Title: Transcriptional activator protein DAL81 (DAL81) in Saccharomyces cerevisiae [P21657]

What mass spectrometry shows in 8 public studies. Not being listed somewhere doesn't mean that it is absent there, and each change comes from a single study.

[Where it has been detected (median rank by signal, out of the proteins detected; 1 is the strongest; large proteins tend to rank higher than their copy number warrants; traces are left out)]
* cultured cells  no. 2600 of 4100 (3 studies, 800 to 2900)

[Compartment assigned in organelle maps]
* nucleus  yeast cells

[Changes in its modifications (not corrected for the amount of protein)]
* S13 phosphorylation (P21657): Saccharomyces cerevisiae cells grown in synthetic dextrose complete medium; rapamycin for 1 h vs untreated, in npr1 deletion cells: 2× lower (n=3)
* S182 phosphorylation (P21657): Saccharomyces cerevisiae cells grown in synthetic dextrose complete medium; rapamycin for 1 h vs untreated, in npr1 deletion cells: 2.1× higher (n=3)
* S192 phosphorylation (P21657): Saccharomyces cerevisiae wild-type cells grown in synthetic dextrose complete medium; nitrogen starvation vs exponential growth, wild type: 1.9× lower (n=6)
* S6 phosphorylation (P21657): Saccharomyces cerevisiae cells grown in synthetic dextrose complete medium; rim15 deletion vs wild type, both treated with rapamycin for 1 h: 2× lower (n=3)
* S6 phosphorylation (P21657): Saccharomyces cerevisiae cells grown in synthetic dextrose complete medium; rapamycin for 1 h vs untreated, in npr1 deletion cells: 1.5× higher (n=3)
* S754 phosphorylation (P21657): Saccharomyces cerevisiae wild-type cells grown in synthetic dextrose complete medium; nitrogen starvation vs exponential growth, wild type: 2× higher (n=6)
* S862 phosphorylation (P21657): Saccharomyces cerevisiae cells grown in synthetic dextrose complete medium; rapamycin for 1 h vs untreated, in npr1 deletion cells: 2.4× higher (n=3)
* S862 phosphorylation (P21657): Saccharomyces cerevisiae wild-type cells grown in synthetic dextrose complete medium; nitrogen starvation vs exponential growth, wild type: 1.6× higher (n=6)
* S863 phosphorylation (P21657): Saccharomyces cerevisiae cells grown in SD medium; heat shock vs exponential growth, both untreated: 2× lower (n=3)
* S863 phosphorylation (P21657): Saccharomyces cerevisiae BY4741 cells; starvation vs exponential growth: 4.7× lower (n=2)
* S877 phosphorylation (P21657): Saccharomyces cerevisiae wild-type cells grown in synthetic dextrose complete medium; nitrogen starvation vs exponential growth, wild type: 2.1× lower (n=6)
* S899 phosphorylation (P21657): Saccharomyces cerevisiae cells grown in synthetic dextrose complete medium; rim15 deletion vs wild type, both treated with rapamycin for 1 h: 2.1× higher (n=3)
* S941 phosphorylation (P21657): Saccharomyces cerevisiae cells grown in synthetic dextrose complete medium; rim15 deletion vs wild type, both treated with rapamycin for 1 h: 2× higher (n=3)
* T785 phosphorylation (P21657): Saccharomyces cerevisiae wild-type cells grown in synthetic dextrose complete medium; nitrogen starvation vs exponential growth, wild type: 2.4× higher (n=6)
* T817 phosphorylation (P21657): Saccharomyces cerevisiae wild-type cells grown in synthetic dextrose complete medium; nitrogen starvation vs exponential growth, wild type: 3× higher (n=6)
* T867 phosphorylation (P21657): Saccharomyces cerevisiae cells grown in synthetic dextrose complete medium; rapamycin for 1 h vs untreated, in npr1 deletion cells: 2.2× higher (n=3)
* T867 phosphorylation (P21657): Saccharomyces cerevisiae BY4741 cells; starvation vs exponential growth: 4.8× lower (n=2)
* T968 phosphorylation (P21657): Saccharomyces cerevisiae cells grown in synthetic dextrose complete medium; rapamycin for 1 h vs untreated, in npr1 deletion cells: 3.3× higher (n=3)
* T968 phosphorylation (P21657): Saccharomyces cerevisiae wild-type cells grown in synthetic dextrose complete medium; nitrogen starvation vs exponential growth, wild type: 2.6× higher (n=6)